# Zinc finger CCHC domain-containing protein 24 (Zcchc24) in Mus musculus [B2RVL6]

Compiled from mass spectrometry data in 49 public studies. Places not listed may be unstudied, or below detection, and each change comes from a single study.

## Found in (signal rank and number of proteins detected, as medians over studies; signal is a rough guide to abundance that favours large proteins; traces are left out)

* C2C12 cells; no. 2600 of 6100 (2 studies, 2300 to 2900)
* neural stem cells; no. 2400 of 4000 (1 study)
* skin fibroblasts; no. 3000 of 5400 (1 study)
* C2C12 myotubes; no. 3100 of 5300 (2 studies, 1800 to 4300)
* spinal cord stem cell cultures; no. 3100 of 4900 (1 study)
* microglia; no. 4100 of 8300 (2 studies, 4000 to 4100)
* tenocytes; no. 3600 of 6200 (1 study)
* glomerulus; no. 4000 of 7200 (2 studies, 3800 to 4300)
* thoracic aorta; no. 4300 of 7900 (1 study)
* liver; no. 4100 of 7000 (8 studies, middle half 3400 to 4900)
* fibroblasts; no. 4400 of 7900 (1 study)
* sciatic nerve; no. 4200 of 7100 (2 studies, 4000 to 4500)
* embryonic fibroblasts; no. 4000 of 6400 (7 studies, 2000 to 5900)
* astrocytes; no. 4100 of 6200 (1 study)
* cortical astrocytes; no. 4300 of 6500 (1 study)
* kidney; no. 4400 of 6800 (1 study)
* spinal cord; no. 4500 of 6900 (1 study)
* BV-2 cells; no. 5100 of 8100 (1 study)
* ovary; no. 5100 of 7900 (1 study)
* forebrain; no. 5000 of 7600 (1 study)
* kidney glomerulus; no. 5600 of 8800 (1 study)
* lung; no. 6200 of 9700 (1 study)
* brain; no. 5800 of 8300 (3 studies, 2700 to 5900)

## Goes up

* 50 nM rapamycin (40 h) vs DMSO in Elp3 knockout cells [mouse EPP2 pancreatic cancer cells with doxycycline-induced Cas9]: 1.6-fold (n=5)
* bleomycin (21 days) vs PBS, in wild type [lung of adult C57BL/6J mice]: 1.3-fold (n=3)
* tetrathiomolybdate (48 h) vs untreated [mouse EO771.ML1 mammary tumour cells]: 1.3-fold
* Pkp2 conditional knockout vs control [right ventricle of mice]: 1.6-fold (n=5)

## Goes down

* day 3 vs day 0 of reprogramming, wild-type [mouse embryonic fibroblasts and early iPSC colonies during reprogramming with Yamanaka factors]: 1.8-fold (n=3)
* day 3 vs day 0 of reprogramming, CYLD-deficient [mouse embryonic fibroblasts and early iPSC colonies during reprogramming with Yamanaka factors]: 1.7-fold (n=3)
* 24 h 2D culture of primary hepatocytes vs whole liver [primary hepatocytes isolated from liver of adult male C57BL/6NTac mice and 2D-cultured vs liver of adult male C57BL/6NTac mice]: quantified only in Liver (n=8)
* 14-week-old vs 4-week-old females [sciatic nerve of C57BL/6J mice]: 1.8-fold (n=3)

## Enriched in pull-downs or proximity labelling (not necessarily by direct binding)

* UV cross-linked vs non-cross-linked, wild type [RNA-bound peptides from brain cells of 12-week-old wild-type and R6/2 Huntington's disease model mice]: quantified only in WT UV (n=5)

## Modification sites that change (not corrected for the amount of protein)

* S65 phosphorylation (B2RVL6): BCNU and auranofin (2 h) vs untreated, both without insulin [3T3-L1 adipocytes differentiated in culture from fibroblasts]: 2.1-fold lower (n=4)
* S65 phosphorylation (B2RVL6): BCNU and auranofin (2 h) vs untreated, both stimulated with insulin [3T3-L1 adipocytes differentiated in culture from fibroblasts]: 1.6-fold lower (n=4)